LOC108351936 (60S ribosomal protein L30), Rattus norvegicus

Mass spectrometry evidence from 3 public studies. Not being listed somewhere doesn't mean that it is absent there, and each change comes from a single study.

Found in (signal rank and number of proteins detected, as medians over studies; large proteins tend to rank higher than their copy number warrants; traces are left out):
* heart primordium | no. 210 of 7200 (1 study)
* primitive heart tube | no. 240 of 7100 (1 study)
* PC12 cells | no. 260 of 3600 (1 study)

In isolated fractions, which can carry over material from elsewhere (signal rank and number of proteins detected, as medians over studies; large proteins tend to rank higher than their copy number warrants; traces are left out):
* liver, microsomes | no. 48 of 5400 (1 study)